Mus musculus Otud3 OTU domain-containing protein 3 [B1AZ99]

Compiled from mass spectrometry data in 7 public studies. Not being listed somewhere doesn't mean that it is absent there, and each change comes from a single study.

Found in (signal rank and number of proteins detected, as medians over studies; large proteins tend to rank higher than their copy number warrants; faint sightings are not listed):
  pancreas	no. 3500 of 7900 (1 study)
  pancreatic epithelial cells	no. 3700 of 5400 (1 study)
  testis	no. 5500 of 8400 (1 study)

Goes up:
  Compound 27 Elovl1 inhibitor (5 days) vs vehicle — cytoplasmic fraction of bone marrow cells from INR leukemic mice co-cultured with bone marrow endothelial cells — 1.6× (n=3)

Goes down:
  early diplotene vs late pachytene spermatocytes — sorted male germ cells from mouse testis — quantified only in Late pachytene (n=3)

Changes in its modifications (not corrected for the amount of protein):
  S306 phosphorylation (B1AZ99): enalapril and metoprolol vs saline, in sham-operated mice — left ventricle tissue of adult mice — 2.8× lower (n=6)
  S306 phosphorylation (B1AZ99): norepinephrine (30 min) vs untreated — isolated pancreatic islets of mice — 1.3× lower (n=3)